Title: ccg-1 (Conserved Cysteine/Glycine domain protein), Caenorhabditis elegans [Q9NA39]

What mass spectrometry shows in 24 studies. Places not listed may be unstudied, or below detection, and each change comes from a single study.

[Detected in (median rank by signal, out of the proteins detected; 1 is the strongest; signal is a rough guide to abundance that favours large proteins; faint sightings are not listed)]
- whole body: #740 of 4900 (6 studies, 500 to 3000)
- dauer larva: #610 of 3100 (1 study)
- whole animal: #740 of 4300 (3 studies, 360 to 750)
- whole organism: #810 of 3800 (7 studies, 160 to 3000)
- young adult: #1000 of 5200 (2 studies, 1000 to 1100)
- L4 larva: #850 of 1700 (1 study)
- gonad: #1300 of 2500 (1 study)
- adult worm: #1200 of 2100 (1 study)
- larva: #1600 of 3300 (1 study)
- intestine: #1300 of 2100 (1 study)

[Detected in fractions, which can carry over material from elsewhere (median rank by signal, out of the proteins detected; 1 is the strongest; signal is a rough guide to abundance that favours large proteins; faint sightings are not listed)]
- whole-animal lysate, soluble fraction: #130 of 4000 (1 study)

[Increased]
- adult day 10 vs adult day 1 — single whole adult Caenorhabditis elegans worms — 8.8-fold (n=10)
- adult day 5 vs adult day 1 — single whole adult Caenorhabditis elegans worms — 4.3-fold (n=11)
- adult day 10 vs adult day 5 — single whole adult Caenorhabditis elegans worms — 1.8-fold (n=10)
- UV-B (60 mJ/cm2, 6 h) vs mock treatment — whole L1 larvae of Caenorhabditis elegans (wild type N2) — 1.8-fold (n=5)
- UV-B (60 mJ/cm2, 6 h) vs mock treatment — whole L1 larvae of Caenorhabditis elegans lin-52(n771) mutants — 1.7-fold (n=5)
- day 6 vs day 0, wild type — insoluble protein aggregates from Caenorhabditis elegans — 6-fold (n=3)
- day 5 vs day 1 of adulthood, wild type — whole adult C. elegans worms — 3-fold (n=4)
- day 15 vs day 1 of adulthood, wild type — whole adult C. elegans worms — 3.8-fold (n=4)
- daf-2(e1370) vs wild type, both at day 15 of adulthood — whole adult C. elegans worms — 1.8-fold (n=4)
- ncl-1 RNAi vs control RNAi at adult day 12 — whole adult Caenorhabditis elegans worms fed E. coli HT115 — 1.5-fold (n=5)
- adult day 12 vs adult day 2, both control RNAi — whole adult Caenorhabditis elegans worms fed E. coli HT115 — 3.7-fold (n=5)

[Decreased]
- mobility class C vs mobility class A — single whole aged Caenorhabditis elegans worms — 2.2-fold (n=10)
- mobility class C vs mobility class B — single whole aged Caenorhabditis elegans worms — 2.3-fold (n=10)
- L3 larvae (exiting dauer) vs dauer larvae — whole daf-2(e1370) mutant Caenorhabditis elegans larvae — 17-fold (n=3)
- added Sip1 vs no added chaperone — insoluble fraction of lysate from non-synchronized hsp-17 deletion Caenorhabditis elegans heated at 37 °C — quantified only in lysate alone (n=4)